# At4g01870 (TolB protein-like protein) in Arabidopsis thaliana

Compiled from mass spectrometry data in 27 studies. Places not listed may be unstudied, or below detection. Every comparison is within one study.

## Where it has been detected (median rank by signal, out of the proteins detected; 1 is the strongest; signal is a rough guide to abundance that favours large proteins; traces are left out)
• seedling (Arabidopsis thaliana with Actinacidiphila cocklensis) [rank 380 of 2400 (1 study)]
• seedling (Arabidopsis thaliana with Actinacidiphila bryophytorum) [rank 410 of 2400 (1 study)]
• seedling [rank 1400 of 4500 (12 studies, middle half 730 to 1900)]
• seed [rank 1900 of 7800 (1 study)]
• leaf epidermis [rank 1400 of 3700 (1 study)]
• whole plant [rank 1700 of 4800 (4 studies, 1200 to 6600)]
• shoot [rank 1600 of 3700 (3 studies, 1300 to 3100)]
• leaf epidermis (Arabidopsis thaliana with Fusarium graminearum) [rank 1800 of 3600 (1 study)]
• leaf [rank 2300 of 3700 (1 study)]
• root [rank 3600 of 6600 (3 studies, 760 to 4400)]

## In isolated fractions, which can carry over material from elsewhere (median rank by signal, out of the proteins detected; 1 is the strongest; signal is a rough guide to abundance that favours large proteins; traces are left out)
• hypocotyl, cytosol [rank 700 of 2900 (1 study)]
• seed, monosomes [rank 1400 of 5900 (1 study)]
• seed, polysomes [rank 1700 of 6400 (1 study)]

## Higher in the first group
• pNHP1 line vs wild type [leaves of 28-day-old Arabidopsis thaliana plants]: 1.6-fold (n=3)
• pNHP2 line vs wild type [leaves of 28-day-old Arabidopsis thaliana plants]: 1.7-fold (n=3)
• 10 mM KNO3 vs 1 mM KNO3, in anac mutant [roots of 11-day-old Arabidopsis thaliana seedlings]: 1.5-fold (n=3)
• Cvi-0 vs Col-0, imbibed seeds, monosomal fraction [seeds of Arabidopsis thaliana accession Cvi-0 vs seeds of Arabidopsis thaliana accession Col-0]: 7.1-fold (n=3)
• Cvi-0 vs Col-0, imbibed seeds, polysomal fraction [seeds of Arabidopsis thaliana accession Cvi-0 vs seeds of Arabidopsis thaliana accession Col-0]: 4.1-fold (n=3)
• snap33-1 mutant vs wild type [12-day-old Arabidopsis thaliana seedlings]: 1.6-fold (n=3)
• var1-1 mutant vs wild type, under cold stress at 12 °C [whole Arabidopsis thaliana plants]: 2.4-fold (n=3)
• carbon starvation vs control with carbon [Arabidopsis thaliana Col-0 plants]: 3.5-fold (n=4)
• carbon starvation vs control with carbon, in atg5 knockout [Arabidopsis thaliana plants]: 4.6-fold (n=4)
• carbon starvation vs control with carbon, in atg7 knockout [Arabidopsis thaliana plants]: 3.1-fold (n=4)
• carbon starvation vs control with carbon, in atg8 nine-gene mutant [Arabidopsis thaliana plants]: 6.4-fold (n=4)

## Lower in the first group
• gnat7 knockout vs wild type [rosette leaves of 7-week-old Arabidopsis thaliana Col-0 plants grown in short days]: 1.6-fold (n=4)
• imbibed (48 h) vs freshly harvested seeds, polysomal fraction [seeds of Arabidopsis thaliana accession Col-0]: 2.8-fold (n=3)
• chs5 mutant vs Col-0 wild type, both mock-inoculated [axenic Arabidopsis thaliana seedlings grown in vitro for 24 days]: 1.6-fold (n=3)
• lincomycin vs untreated, in Col-0 [6-day-old Arabidopsis thaliana Col-0 seedlings]: 4.7-fold (n=3)
• lincomycin vs untreated, in gun1-102 mutant [6-day-old Arabidopsis thaliana gun1-102 mutant seedlings]: 3.5-fold (n=3)
• nitrogen starvation vs control with nitrogen [Arabidopsis thaliana Col-0 plants]: 2.1-fold (n=4)
• nitrogen starvation vs control with nitrogen, in atg5 knockout [Arabidopsis thaliana plants]: 1.6-fold (n=4)
• nitrogen starvation vs control with nitrogen, in atg7 knockout [Arabidopsis thaliana plants]: 1.8-fold (n=4)
• nitrogen starvation vs control with nitrogen, in atg8 nine-gene mutant [Arabidopsis thaliana plants]: 1.7-fold (n=4)